PLBD1 (Phospholipase B-like), Sus scrofa

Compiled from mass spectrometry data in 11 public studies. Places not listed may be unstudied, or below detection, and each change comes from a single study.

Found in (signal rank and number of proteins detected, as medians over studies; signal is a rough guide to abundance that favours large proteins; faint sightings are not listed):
airway leukocytes	#250 of 2400 (1 study)
sperm	#360 of 1700 (1 study)
sperm	#380 of 1500 (2 studies, 250 to 520)
lung	#1100 of 6100 (1 study)
fermented sausage (Sus scrofa with Lactococcus lactis)	#950 of 1900 (1 study)
lung	#1500 of 4600 (1 study)
peripheral blood mononuclear cells	#1400 of 2800 (1 study)
lung upper lobe	#1500 of 2900 (1 study)
lung lower lobe	#1700 of 3200 (1 study)

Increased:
backfat of Ningxiang barrow pigs; 240 days vs 60 days of age: 1.3× (n=3)

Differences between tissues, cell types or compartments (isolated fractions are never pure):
gastrointestinal mucus of adult pig; jejunum vs proximal colon: 1.5× lower (n=3)